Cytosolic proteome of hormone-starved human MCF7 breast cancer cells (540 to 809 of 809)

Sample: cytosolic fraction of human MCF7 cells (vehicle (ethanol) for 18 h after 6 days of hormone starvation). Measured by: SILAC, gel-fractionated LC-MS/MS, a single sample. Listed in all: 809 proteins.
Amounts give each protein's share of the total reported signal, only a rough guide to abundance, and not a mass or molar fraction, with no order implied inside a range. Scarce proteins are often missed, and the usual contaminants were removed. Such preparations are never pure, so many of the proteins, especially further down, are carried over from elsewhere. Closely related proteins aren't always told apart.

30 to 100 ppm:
{"Gene name": "AACS", "Protein id": "Q86V21", "Protein name": "Acetoacetyl-CoA synthetase"}
{"Gene name": "ABCE1", "Protein id": "P61221", "Protein name": "ATP-binding cassette sub-family E member 1"}
{"Gene name": "ACO1", "Protein id": "P21399", "Protein name": "Cytoplasmic aconitate hydratase"}
{"Gene name": "AGR3", "Protein id": "Q8TD06", "Protein name": "Anterior gradient protein 3"}
{"Gene name": "AKR1C1/AKR1C3/AKR1C4", "Protein id": "Q04828", "Protein name": "Aldo-keto reductase family 1 member C1"}
{"Gene name": "AKR7A2", "Protein id": "O43488", "Protein name": "Aflatoxin B1 aldehyde reductase member 2"}
{"Gene name": "ANKHD1", "Protein id": "Q8IWZ3", "Protein name": "Ankyrin repeat and KH domain-containing protein 1"}
{"Gene name": "AP1M2", "Protein id": "Q9Y6Q5", "Protein name": "AP-1 complex subunit mu-2"}
{"Gene name": "AP1S1", "Protein id": "P61966", "Protein name": "AP-1 complex subunit sigma-1A"}
{"Gene name": "AP3B1", "Protein id": "O00203", "Protein name": "AP-3 complex subunit beta-1"}
{"Gene name": "APEH", "Protein id": "P13798", "Protein name": "Acylamino-acid-releasing enzyme"}
{"Gene name": "APEX1", "Protein id": "P27695", "Protein name": "DNA repair nuclease/redox regulator APEX1"}
{"Gene name": "ARFGAP1", "Protein id": "Q8N6T3", "Protein name": "ADP-ribosylation factor GTPase-activating protein 1"}
{"Gene name": "ARL3", "Protein id": "P36405", "Protein name": "ADP-ribosylation factor-like protein 3"}
{"Gene name": "ARPC1A", "Protein id": "Q92747", "Protein name": "Actin-related protein 2/3 complex subunit 1A"}
{"Gene name": "ARPC3", "Protein id": "O15145", "Protein name": "Actin-related protein 2/3 complex subunit 3"}
{"Gene name": "ARPC5L", "Protein id": "Q9BPX5", "Protein name": "Actin-related protein 2/3 complex subunit 5-like protein"}
{"Gene name": "ATP1A1/ATP1A3", "Protein id": "P05023", "Protein name": "Sodium/potassium-transporting ATPase subunit alpha-1"}
{"Gene name": "ATP6V1A", "Protein id": "P38606", "Protein name": "V-type proton ATPase catalytic subunit A"}
{"Gene name": "ATP6V1G1", "Protein id": "O75348", "Protein name": "V-type proton ATPase subunit G 1"}
{"Gene name": "BCAP31", "Protein id": "P51572", "Protein name": "B-cell receptor-associated protein 31"}
{"Gene name": "CAPS", "Protein id": "Q13938", "Protein name": "Calcyphosin"}
{"Gene name": "CCAR2", "Protein id": "Q8N163", "Protein name": "Cell cycle and apoptosis regulator protein 2"}
{"Gene name": "CDK1/CDK2/CDK3", "Protein id": "P06493", "Protein name": "Cyclin-dependent kinase 1"}
{"Gene name": "CLIC3", "Protein id": "O95833", "Protein name": "Chloride intracellular channel protein 3"}
{"Gene name": "CLTA", "Protein id": "P09496", "Protein name": "Clathrin light chain A"}
{"Gene name": "CLTB", "Protein id": "P09497", "Protein name": "Clathrin light chain B"}
{"Gene name": "CMBL", "Protein id": "Q96DG6", "Protein name": "Carboxymethylenebutenolidase homolog"}
{"Gene name": "COPA", "Protein id": "P53621", "Protein name": "Coatomer subunit alpha"}
{"Gene name": "COPB1", "Protein id": "P53618", "Protein name": "Coatomer subunit beta"}
{"Gene name": "COPG1", "Protein id": "Q9Y678", "Protein name": "Coatomer subunit gamma-1"}
{"Gene name": "CORO1B", "Protein id": "Q9BR76", "Protein name": "Coronin-1B"}
{"Gene name": "CTNNA1", "Protein id": "P35221", "Protein name": "Catenin alpha-1"}
{"Gene name": "CTSD", "Protein id": "P07339", "Protein name": "Cathepsin D"}
{"Gene name": "DBI", "Protein id": "P07108", "Protein name": "Acyl-CoA-binding protein"}
{"Gene name": "DCTN1", "Protein id": "Q14203", "Protein name": "Dynactin subunit 1"}
{"Gene name": "DCTN3", "Protein id": "O75935", "Protein name": "Dynactin subunit 3"}
{"Gene name": "DCTPP1", "Protein id": "Q9H773", "Protein name": "dCTP pyrophosphatase 1"}
{"Gene name": "DCXR", "Protein id": "Q7Z4W1", "Protein name": "L-xylulose reductase"}
{"Gene name": "DDX19A/DDX19B", "Protein id": "Q9NUU7", "Protein name": "ATP-dependent RNA helicase DDX19A"}
{"Gene name": "DIAPH1", "Protein id": "O60610", "Protein name": "Protein diaphanous homolog 1"}
{"Gene name": "DNM2/DNM1/DNM3", "Protein id": "P50570", "Protein name": "Dynamin-2"}
{"Gene name": "DPYSL2", "Protein id": "Q16555", "Protein name": "Dihydropyrimidinase-related protein 2"}
{"Gene name": "DSP", "Protein id": "P15924", "Protein name": "Desmoplakin"}
{"Gene name": "EEA1", "Protein id": "Q15075", "Protein name": "Early endosome antigen 1"}
{"Gene name": "EEF1E1", "Protein id": "O43324", "Protein name": "Eukaryotic translation elongation factor 1 epsilon-1"}
{"Gene name": "EFTUD2", "Protein id": "Q15029", "Protein name": "116 kDa U5 small nuclear ribonucleoprotein component"}
{"Gene name": "EIF1AX/EIF1AY", "Protein id": "P47813", "Protein name": "Eukaryotic translation initiation factor 1A, X-chromosomal"}
{"Gene name": "EIF2S1", "Protein id": "P05198", "Protein name": "Eukaryotic translation initiation factor 2 subunit 1"}
{"Gene name": "EIF3D", "Protein id": "O15371", "Protein name": "Eukaryotic translation initiation factor 3 subunit D"}
{"Gene name": "EIF3I", "Protein id": "Q13347", "Protein name": "Eukaryotic translation initiation factor 3 subunit I"}
{"Gene name": "EIF3J", "Protein id": "O75822", "Protein name": "Eukaryotic translation initiation factor 3 subunit J"}
{"Gene name": "EIF3L", "Protein id": "Q9Y262", "Protein name": "Eukaryotic translation initiation factor 3 subunit L"}
{"Gene name": "EIF3M", "Protein id": "Q7L2H7", "Protein name": "Eukaryotic translation initiation factor 3 subunit M"}
{"Gene name": "ERP29", "Protein id": "P30040", "Protein name": "Endoplasmic reticulum resident protein 29"}
{"Gene name": "ESD", "Protein id": "P10768", "Protein name": "S-formylglutathione hydrolase"}
{"Gene name": "FBXO22", "Protein id": "Q8NEZ5", "Protein name": "F-box only protein 22"}
{"Gene name": "FH", "Protein id": "P07954", "Protein name": "Fumarate hydratase, mitochondrial"}
{"Gene name": "GBE1", "Protein id": "Q04446", "Protein name": "1,4-alpha-glucan-branching enzyme"}
{"Gene name": "GLOD4", "Protein id": "Q9HC38", "Protein name": "Glyoxalase domain-containing protein 4"}
{"Gene name": "GMPS", "Protein id": "P49915", "Protein name": "GMP synthase [glutamine-hydrolyzing]"}
{"Gene name": "GRB2", "Protein id": "P62993", "Protein name": "Growth factor receptor-bound protein 2"}
{"Gene name": "GSPT1/GSPT2", "Protein id": "P15170", "Protein name": "Eukaryotic peptide chain release factor GTP-binding subunit ERF3A"}
{"Gene name": "GSR", "Protein id": "P00390", "Protein name": "Glutathione reductase, mitochondrial"}
{"Gene name": "H3C15/H3-4/H3-3A/…", "Protein id": "Q71DI3", "Protein name": "Histone H3.2"}
{"Gene name": "HAT1", "Protein id": "O14929", "Protein name": "Histone acetyltransferase type B catalytic subunit"}
{"Gene name": "HDDC2", "Protein id": "Q7Z4H3", "Protein name": "5'-deoxynucleotidase HDDC2"}
{"Gene name": "HDGF", "Protein id": "P51858", "Protein name": "Hepatoma-derived growth factor"}
{"Gene name": "HEATR6", "Protein id": "Q6AI08", "Protein name": "HEAT repeat-containing protein 6"}
{"Gene name": "HEBP2", "Protein id": "Q9Y5Z4", "Protein name": "Heme-binding protein 2"}
{"Gene name": "HK1/HKDC1", "Protein id": "P19367", "Protein name": "Hexokinase-1"}
{"Gene name": "HMGCS1", "Protein id": "Q01581", "Protein name": "Hydroxymethylglutaryl-CoA synthase, cytoplasmic"}
{"Gene name": "HNRNPAB", "Protein id": "Q99729", "Protein name": "Heterogeneous nuclear ribonucleoprotein A/B"}
{"Gene name": "HNRNPUL2", "Protein id": "Q1KMD3", "Protein name": "Heterogeneous nuclear ribonucleoprotein U-like protein 2"}
{"Gene name": "IMPDH2", "Protein id": "P12268", "Protein name": "Inosine-5'-monophosphate dehydrogenase 2"}
{"Gene name": "INPP4B", "Protein id": "O15327", "Protein name": "Inositol polyphosphate 4-phosphatase type II"}
{"Gene name": "IPO4", "Protein id": "Q8TEX9", "Protein name": "Importin-4"}
{"Gene name": "JPT2", "Protein id": "Q9H910", "Protein name": "Jupiter microtubule associated homolog 2"}
{"Gene name": "KHSRP", "Protein id": "Q92945", "Protein name": "Far upstream element-binding protein 2"}
{"Gene name": "KPNA2", "Protein id": "P52292", "Protein name": "Importin subunit alpha-1"}
{"Gene name": "KYNU", "Protein id": "Q16719", "Protein name": "Kynureninase"}
{"Gene name": "LLGL2", "Protein id": "Q6P1M3", "Protein name": "LLGL scribble cell polarity complex component 2"}
{"Gene name": "LMAN2", "Protein id": "Q12907", "Protein name": "Vesicular integral-membrane protein VIP36"}
{"Gene name": "LRRFIP1", "Protein id": "Q32MZ4", "Protein name": "Leucine-rich repeat flightless-interacting protein 1"}
{"Gene name": "LSS", "Protein id": "P48449", "Protein name": "Lanosterol synthase"}
{"Gene name": "LTA4H", "Protein id": "P09960", "Protein name": "Leukotriene A-4 hydrolase"}
{"Gene name": "MARCKS", "Protein id": "P29966", "Protein name": "Myristoylated alanine-rich C-kinase substrate"}
{"Gene name": "MDH2", "Protein id": "P40926", "Protein name": "Malate dehydrogenase, mitochondrial"}
{"Gene name": "MVP", "Protein id": "Q14764", "Protein name": "Major vault protein"}
{"Gene name": "MYO1C", "Protein id": "O00159", "Protein name": "Unconventional myosin-Ic"}
{"Gene name": "MYOF", "Protein id": "Q9NZM1", "Protein name": "Myoferlin"}
{"Gene name": "NAGK", "Protein id": "Q9UJ70", "Protein name": "N-acetyl-D-glucosamine kinase"}
{"Gene name": "NAMPT", "Protein id": "P43490", "Protein name": "Nicotinamide phosphoribosyltransferase"}
{"Gene name": "NAP1L4", "Protein id": "Q99733", "Protein name": "Nucleosome assembly protein 1-like 4"}
{"Gene name": "NASP", "Protein id": "P49321", "Protein name": "Nuclear autoantigenic sperm protein"}
{"Gene name": "NIBAN2", "Protein id": "Q96TA1", "Protein name": "Protein Niban 2"}
{"Gene name": "NIT2", "Protein id": "Q9NQR4", "Protein name": "Omega-amidase NIT2"}
{"Gene name": "NQO1", "Protein id": "P15559", "Protein name": "NAD(P)H dehydrogenase [quinone] 1"}
{"Gene name": "NRAS/KRAS/HRAS", "Protein id": "P01111", "Protein name": "GTPase NRas"}
{"Gene name": "NT5C2", "Protein id": "P49902", "Protein name": "Cytosolic purine 5'-nucleotidase"}
{"Gene name": "NUMA1", "Protein id": "Q14980", "Protein name": "Nuclear mitotic apparatus protein 1"}
{"Gene name": "NUTF2", "Protein id": "P61970", "Protein name": "Nuclear transport factor 2"}
{"Gene name": "PAK2", "Protein id": "Q13177", "Protein name": "Serine/threonine-protein kinase PAK 2"}
{"Gene name": "PAPSS1", "Protein id": "O43252", "Protein name": "Bifunctional 3'-phosphoadenosine 5'-phosphosulfate synthase 1"}
{"Gene name": "PAPSS2", "Protein id": "O95340", "Protein name": "Bifunctional 3'-phosphoadenosine 5'-phosphosulfate synthase 2"}
{"Gene name": "PCLAF", "Protein id": "Q15004", "Protein name": "PCNA-associated factor"}
{"Gene name": "PDE6D", "Protein id": "O43924", "Protein name": "Retinal rod rhodopsin-sensitive cGMP 3',5'-cyclic phosphodiesterase subunit delta"}
{"Gene name": "PDIA6", "Protein id": "Q15084", "Protein name": "Protein disulfide-isomerase A6"}
{"Gene name": "PDXDC1", "Protein id": "Q6P996", "Protein name": "Pyridoxal-dependent decarboxylase domain-containing protein 1"}
{"Gene name": "PDXK", "Protein id": "O00764", "Protein name": "Pyridoxal kinase"}
{"Gene name": "PLAA", "Protein id": "Q9Y263", "Protein name": "Phospholipase A-2-activating protein"}
{"Gene name": "PMM2", "Protein id": "O15305", "Protein name": "Phosphomannomutase 2"}
{"Gene name": "PNP", "Protein id": "P00491", "Protein name": "Purine nucleoside phosphorylase"}
{"Gene name": "PPA1", "Protein id": "Q15181", "Protein name": "Inorganic pyrophosphatase"}
{"Gene name": "PPCS", "Protein id": "Q9HAB8", "Protein name": "Phosphopantothenate--cysteine ligase"}
{"Gene name": "PPM1G", "Protein id": "O15355", "Protein name": "Protein phosphatase 1G"}
{"Gene name": "PPP1CA", "Protein id": "P62136", "Protein name": "Serine/threonine-protein phosphatase PP1-alpha catalytic subunit"}
{"Gene name": "PPP2R2A", "Protein id": "P63151", "Protein name": "Serine/threonine-protein phosphatase 2A 55 kDa regulatory subunit B alpha isoform"}
{"Gene name": "PPP3CA", "Protein id": "Q08209", "Protein name": "Protein phosphatase 3 catalytic subunit alpha"}
{"Gene name": "PRKDC", "Protein id": "P78527", "Protein name": "DNA-dependent protein kinase catalytic subunit"}
{"Gene name": "PRPF19", "Protein id": "Q9UMS4", "Protein name": "Pre-mRNA-processing factor 19"}
{"Gene name": "PRPF8", "Protein id": "Q6P2Q9", "Protein name": "Pre-mRNA-processing-splicing factor 8"}
{"Gene name": "PSMA2", "Protein id": "P25787", "Protein name": "Proteasome subunit alpha type-2"}
{"Gene name": "PSMB2", "Protein id": "P49721", "Protein name": "Proteasome subunit beta type-2"}
{"Gene name": "PSMB3", "Protein id": "P49720", "Protein name": "Proteasome subunit beta type-3"}
{"Gene name": "PSMC4", "Protein id": "P43686", "Protein name": "26S proteasome regulatory subunit 6B"}
{"Gene name": "PSMD12", "Protein id": "O00232", "Protein name": "26S proteasome non-ATPase regulatory subunit 12"}
{"Gene name": "PSMD14", "Protein id": "O00487", "Protein name": "26S proteasome non-ATPase regulatory subunit 14"}
{"Gene name": "PSMD7", "Protein id": "P51665", "Protein name": "26S proteasome non-ATPase regulatory subunit 7"}
{"Gene name": "PSMD8", "Protein id": "P48556", "Protein name": "26S proteasome non-ATPase regulatory subunit 8"}
{"Gene name": "PSMG3", "Protein id": "Q9BT73", "Protein name": "Proteasome assembly chaperone 3"}
{"Gene name": "PYGL", "Protein id": "P06737", "Protein name": "Glycogen phosphorylase, liver form"}
{"Gene name": "RAB2A", "Protein id": "P61019", "Protein name": "Ras-related protein Rab-2A"}
{"Gene name": "RAD23A", "Protein id": "P54725", "Protein name": "UV excision repair protein RAD23 homolog A"}
{"Gene name": "RANBP1", "Protein id": "P43487", "Protein name": "Ran-specific GTPase-activating protein"}
{"Gene name": "RAP1A/RAP1B/RAP1BL", "Protein id": "P62834", "Protein name": "Ras-related protein Rap-1A"}
{"Gene name": "RBM3", "Protein id": "P98179", "Protein name": "RNA-binding protein 3"}
{"Gene name": "RBX1", "Protein id": "P62877", "Protein name": "E3 ubiquitin-protein ligase RBX1"}
{"Gene name": "RPL15", "Protein id": "P61313", "Protein name": "Large ribosomal subunit protein eL15"}
{"Gene name": "RPL21", "Protein id": "P46778", "Protein name": "Large ribosomal subunit protein eL21"}
{"Gene name": "RPN1", "Protein id": "P04843", "Protein name": "Dolichyl-diphosphooligosaccharide--protein glycosyltransferase subunit 1"}
{"Gene name": "RPS27/RPS27L", "Protein id": "P42677", "Protein name": "Small ribosomal subunit protein eS27"}
{"Gene name": "RRM1", "Protein id": "P23921", "Protein name": "Ribonucleoside-diphosphate reductase large subunit"}
{"Gene name": "RTCB", "Protein id": "Q9Y3I0", "Protein name": "RNA-splicing ligase RtcB homolog"}
{"Gene name": "SAR1A/SAR1B", "Protein id": "Q9NR31", "Protein name": "Small COPII coat GTPase SAR1A"}
{"Gene name": "SCRN1", "Protein id": "Q12765", "Protein name": "Secernin-1"}
{"Gene name": "SEC31A", "Protein id": "O94979", "Protein name": "Protein transport protein Sec31A"}
{"Gene name": "SEC61B", "Protein id": "P60468", "Protein name": "Protein transport protein Sec61 subunit beta"}
{"Gene name": "SEPTIN9", "Protein id": "Q9UHD8", "Protein name": "Septin-9"}
{"Gene name": "SERPINH1", "Protein id": "P50454", "Protein name": "Serpin H1"}
{"Gene name": "SF3B1", "Protein id": "O75533", "Protein name": "Splicing factor 3B subunit 1"}
{"Gene name": "SF3B2", "Protein id": "Q13435", "Protein name": "Splicing factor 3B subunit 2"}
{"Gene name": "SH3GLB2", "Protein id": "Q9NR46", "Protein name": "Endophilin-B2"}
{"Gene name": "SHMT1", "Protein id": "P34896", "Protein name": "Serine hydroxymethyltransferase, cytosolic"}
{"Gene name": "SMS", "Protein id": "P52788", "Protein name": "Spermine synthase"}
{"Gene name": "SNRPA1", "Protein id": "P09661", "Protein name": "U2 small nuclear ribonucleoprotein A'"}
{"Gene name": "SNX12", "Protein id": "Q9UMY4", "Protein name": "Sorting nexin-12"}
{"Gene name": "SNX2", "Protein id": "O60749", "Protein name": "Sorting nexin-2"}
{"Gene name": "SNX6", "Protein id": "Q9UNH7", "Protein name": "Sorting nexin-6"}
{"Gene name": "SRM", "Protein id": "P19623", "Protein name": "Spermidine synthase"}
{"Gene name": "SRP9", "Protein id": "P49458", "Protein name": "Signal recognition particle 9 kDa protein"}
{"Gene name": "SRSF7", "Protein id": "Q16629", "Protein name": "Serine/arginine-rich splicing factor 7"}
{"Gene name": "STUB1", "Protein id": "Q9UNE7", "Protein name": "E3 ubiquitin-protein ligase CHIP"}
{"Gene name": "STX6", "Protein id": "O43752", "Protein name": "Syntaxin-6"}
{"Gene name": "SUGT1", "Protein id": "Q9Y2Z0", "Protein name": "Protein SGT1 homolog"}
{"Gene name": "TARDBP", "Protein id": "Q13148", "Protein name": "TAR DNA-binding protein 43"}
{"Gene name": "TBCD", "Protein id": "Q9BTW9", "Protein name": "Tubulin-specific chaperone D"}
{"Gene name": "TKFC", "Protein id": "Q3LXA3", "Protein name": "Triokinase/FMN cyclase"}
{"Gene name": "TPM1", "Protein id": "P09493", "Protein name": "Tropomyosin alpha-1 chain"}
{"Gene name": "TRIM25", "Protein id": "Q14258", "Protein name": "E3 ubiquitin/ISG15 ligase TRIM25"}
{"Gene name": "TSNAX", "Protein id": "Q99598", "Protein name": "Translin-associated protein X"}
{"Gene name": "TTLL12", "Protein id": "Q14166", "Protein name": "Tubulin--tyrosine ligase-like protein 12"}
{"Gene name": "TXNDC5", "Protein id": "Q8NBS9", "Protein name": "Thioredoxin domain-containing protein 5"}
{"Gene name": "UBE2K", "Protein id": "P61086", "Protein name": "Ubiquitin-conjugating enzyme E2 K"}
{"Gene name": "UBE2M", "Protein id": "P61081", "Protein name": "NEDD8-conjugating enzyme Ubc12"}
{"Gene name": "UBXN1", "Protein id": "Q04323", "Protein name": "UBX domain-containing protein 1"}
{"Gene name": "UPF1", "Protein id": "Q92900", "Protein name": "Regulator of nonsense transcripts 1"}
{"Gene name": "USO1", "Protein id": "O60763", "Protein name": "General vesicular transport factor p115"}
{"Gene name": "USP14", "Protein id": "P54578", "Protein name": "Ubiquitin carboxyl-terminal hydrolase 14"}
{"Gene name": "USP9X", "Protein id": "Q93008", "Protein name": "Ubiquitin carboxyl-terminal hydrolase 9X"}
{"Gene name": "VARS1", "Protein id": "P26640", "Protein name": "Valine--tRNA ligase"}

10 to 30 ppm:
{"Gene": "ACBD3", "Accession": "Q9H3P7", "Protein": "Golgi resident protein GCP60"}
{"Gene": "ADI1", "Accession": "Q9BV57", "Protein": "Acireductone dioxygenase"}
{"Gene": "ALDH9A1", "Accession": "P49189", "Protein": "4-trimethylaminobutyraldehyde dehydrogenase"}
{"Gene": "ANXA1", "Accession": "P04083", "Protein": "Annexin A1"}
{"Gene": "AP2M1", "Accession": "Q96CW1", "Protein": "AP-2 complex subunit mu"}
{"Gene": "ARF5", "Accession": "P84085", "Protein": "ADP-ribosylation factor 5"}
{"Gene": "ARL8A", "Accession": "Q96BM9", "Protein": "ADP-ribosylation factor-like protein 8A"}
{"Gene": "ASPSCR1", "Accession": "Q9BZE9", "Protein": "Tether containing UBX domain for GLUT4"}
{"Gene": "ATG7", "Accession": "O95352", "Protein": "Ubiquitin-like modifier-activating enzyme ATG7"}
{"Gene": "BASP1", "Accession": "P80723", "Protein": "Brain acid soluble protein 1"}
{"Gene": "BAX", "Accession": "Q07812", "Protein": "Apoptosis regulator BAX"}
{"Gene": "CHMP4A", "Accession": "Q9BY43", "Protein": "Charged multivesicular body protein 4a"}
{"Gene": "CMPK1", "Accession": "P30085", "Protein": "UMP-CMP kinase"}
{"Gene": "CSK", "Accession": "P41240", "Protein": "Tyrosine-protein kinase CSK"}
{"Gene": "DDAH1", "Accession": "O94760", "Protein": "N(G),N(G)-dimethylarginine dimethylaminohydrolase 1"}
{"Gene": "DUSP3", "Accession": "P51452", "Protein": "Dual specificity protein phosphatase 3"}
{"Gene": "DYNC1I2", "Accession": "Q13409", "Protein": "Cytoplasmic dynein 1 intermediate chain 2"}
{"Gene": "EFHD2", "Accession": "Q96C19", "Protein": "EF-hand domain-containing protein D2"}
{"Gene": "EFL1", "Accession": "Q7Z2Z2", "Protein": "Elongation factor-like GTPase 1"}
{"Gene": "EIF3C/EIF3CL", "Accession": "Q99613", "Protein": "Eukaryotic translation initiation factor 3 subunit C"}
{"Gene": "EPS15L1", "Accession": "Q9UBC2", "Protein": "Epidermal growth factor receptor substrate 15-like 1"}
{"Gene": "FARSA", "Accession": "Q9Y285", "Protein": "Phenylalanine--tRNA ligase alpha subunit"}
{"Gene": "HADHA", "Accession": "P40939", "Protein": "Trifunctional enzyme subunit alpha, mitochondrial"}
{"Gene": "HAGH", "Accession": "Q16775", "Protein": "Hydroxyacylglutathione hydrolase, mitochondrial"}
{"Gene": "HEBP1", "Accession": "Q9NRV9", "Protein": "Heme-binding protein 1"}
{"Gene": "HGS", "Accession": "O14964", "Protein": "Hepatocyte growth factor-regulated tyrosine kinase substrate"}
{"Gene": "HMGB2", "Accession": "P26583", "Protein": "High mobility group protein B2"}
{"Gene": "IDI1", "Accession": "Q13907", "Protein": "Isopentenyl-diphosphate Delta-isomerase 1"}
{"Gene": "INPPL1", "Accession": "O15357", "Protein": "Phosphatidylinositol 3,4,5-trisphosphate 5-phosphatase 2"}
{"Gene": "JPT1", "Accession": "Q9UK76", "Protein": "Jupiter microtubule associated homolog 1"}
{"Gene": "LSM6", "Accession": "P62312", "Protein": "U6 snRNA-associated Sm-like protein LSm6"}
{"Gene": "MAGED2", "Accession": "Q9UNF1", "Protein": "Melanoma-associated antigen D2"}
{"Gene": "MAP4", "Accession": "P27816", "Protein": "Microtubule-associated protein 4"}
{"Gene": "MAT2B", "Accession": "Q9NZL9", "Protein": "Methionine adenosyltransferase 2 subunit beta"}
{"Gene": "MMS19", "Accession": "Q96T76", "Protein": "MMS19 nucleotide excision repair protein homolog"}
{"Gene": "MYO1B", "Accession": "O43795", "Protein": "Unconventional myosin-Ib"}
{"Gene": "NAA15", "Accession": "Q9BXJ9", "Protein": "N-alpha-acetyltransferase 15, NatA auxiliary subunit"}
{"Gene": "NADSYN1", "Accession": "Q6IA69", "Protein": "Glutamine-dependent NAD(+) synthetase"}
{"Gene": "NONO", "Accession": "Q15233", "Protein": "Non-POU domain-containing octamer-binding protein"}
{"Gene": "NRDC", "Accession": "O43847", "Protein": "Nardilysin"}
{"Gene": "NSF", "Accession": "P46459", "Protein": "Vesicle-fusing ATPase"}
{"Gene": "NSUN2", "Accession": "Q08J23", "Protein": "RNA cytosine C(5)-methyltransferase NSUN2"}
{"Gene": "PCBD1", "Accession": "P61457", "Protein": "Pterin-4-alpha-carbinolamine dehydratase"}
{"Gene": "PLPBP", "Accession": "O94903", "Protein": "Pyridoxal phosphate homeostasis protein"}
{"Gene": "POR", "Accession": "P16435", "Protein": "NADPH--cytochrome P450 reductase"}
{"Gene": "PPP2R5D/PPP2R5C", "Accession": "Q14738", "Protein": "Serine/threonine-protein phosphatase 2A 56 kDa regulatory subunit delta isoform"}
{"Gene": "PRKAG1", "Accession": "P54619", "Protein": "5'-AMP-activated protein kinase subunit gamma-1"}
{"Gene": "PTPN11", "Accession": "Q06124", "Protein": "Tyrosine-protein phosphatase non-receptor type 11"}
{"Gene": "QNG1", "Accession": "Q5T6V5", "Protein": "Queuosine 5'-phosphate N-glycosylase/hydrolase"}
{"Gene": "RABL6", "Accession": "Q3YEC7", "Protein": "Rab-like protein 6"}
{"Gene": "RBM12", "Accession": "Q9NTZ6", "Protein": "RNA-binding protein 12"}
{"Gene": "RELA", "Accession": "Q04206", "Protein": "Transcription factor p65"}
{"Gene": "RO60", "Accession": "P10155", "Protein": "RNA-binding protein RO60"}
{"Gene": "RPA1", "Accession": "P27694", "Protein": "Replication protein A 70 kDa DNA-binding subunit"}
{"Gene": "RUFY1", "Accession": "Q96T51", "Protein": "RUN and FYVE domain-containing protein 1"}
{"Gene": "SARS1", "Accession": "P49591", "Protein": "Serine--tRNA ligase, cytoplasmic"}
{"Gene": "SART3", "Accession": "Q15020", "Protein": "Spliceosome associated factor 3, U4/U6 recycling protein"}
{"Gene": "SBDS", "Accession": "Q9Y3A5", "Protein": "Ribosome maturation protein SBDS"}
{"Gene": "SEC13", "Accession": "P55735", "Protein": "Protein SEC13 homolog"}
{"Gene": "SEC24C", "Accession": "P53992", "Protein": "Protein transport protein Sec24C"}
{"Gene": "SF3A3", "Accession": "Q12874", "Protein": "Splicing factor 3A subunit 3"}
{"Gene": "SNX5", "Accession": "Q9Y5X3", "Protein": "Sorting nexin-5"}
{"Gene": "SRP54", "Accession": "P61011", "Protein": "Signal recognition particle subunit SRP54"}
{"Gene": "SRP68", "Accession": "Q9UHB9", "Protein": "Signal recognition particle subunit SRP68"}
{"Gene": "STAU1", "Accession": "O95793", "Protein": "Double-stranded RNA-binding protein Staufen homolog 1"}
{"Gene": "TCEA1", "Accession": "P23193", "Protein": "Transcription elongation factor A protein 1"}
{"Gene": "THUMPD1", "Accession": "Q9NXG2", "Protein": "THUMP domain-containing protein 1"}
{"Gene": "TNPO1", "Accession": "Q92973", "Protein": "Transportin-1"}
{"Gene": "TPP2", "Accession": "P29144", "Protein": "Tripeptidyl-peptidase 2"}
{"Gene": "TPR", "Accession": "P12270", "Protein": "Nucleoprotein TPR"}
{"Gene": "TXNRD1", "Accession": "Q16881", "Protein": "Thioredoxin reductase 1, cytoplasmic"}
{"Gene": "UBQLN2/UBQLN1/UBQLN4", "Accession": "Q9UHD9", "Protein": "Ubiquilin-2"}
{"Gene": "UCHL5", "Accession": "Q9Y5K5", "Protein": "Ubiquitin carboxyl-terminal hydrolase isozyme L5"}
{"Gene": "USP15", "Accession": "Q9Y4E8", "Protein": "Ubiquitin carboxyl-terminal hydrolase 15"}
{"Gene": "XPNPEP1", "Accession": "Q9NQW7", "Protein": "Xaa-Pro aminopeptidase 1"}

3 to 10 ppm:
{"Gene": "ASMTL", "Accession": "O95671", "Protein name": "Probable bifunctional dTTP/UTP pyrophosphatase/methyltransferase protein"}
{"Gene": "CIRBP", "Accession": "Q14011", "Protein name": "Cold-inducible RNA-binding protein"}
{"Gene": "CPNE1", "Accession": "Q99829", "Protein name": "Copine-1"}
{"Gene": "DBNL", "Accession": "Q9UJU6", "Protein name": "Drebrin-like protein"}
{"Gene": "ECPAS", "Accession": "Q5VYK3", "Protein name": "Proteasome adapter and scaffold protein ECM29"}
{"Gene": "EIF4G1/EIF4G3", "Accession": "Q04637", "Protein name": "Eukaryotic translation initiation factor 4 gamma 1"}
{"Gene": "FLII", "Accession": "Q13045", "Protein name": "Protein flightless-1 homolog"}
{"Gene": "GAN", "Accession": "Q9H2C0", "Protein name": "Gigaxonin"}
{"Gene": "HSD17B10", "Accession": "Q99714", "Protein name": "3-hydroxyacyl-CoA dehydrogenase type-2"}
{"Gene": "HSPA2", "Accession": "P54652", "Protein name": "Heat shock-related 70 kDa protein 2"}
{"Gene": "LAMP1", "Accession": "P11279", "Protein name": "Lysosome-associated membrane glycoprotein 1"}
{"Gene": "PTRHD1", "Accession": "Q6GMV3", "Protein name": "Putative peptidyl-tRNA hydrolase PTRHD1"}
{"Gene": "VBP1", "Accession": "P61758", "Protein name": "Prefoldin subunit 3"}

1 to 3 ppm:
{"Gene name": "FAM120A", "Protein id": "Q9NZB2", "Description": "Constitutive coactivator of PPAR-gamma-like protein 1"}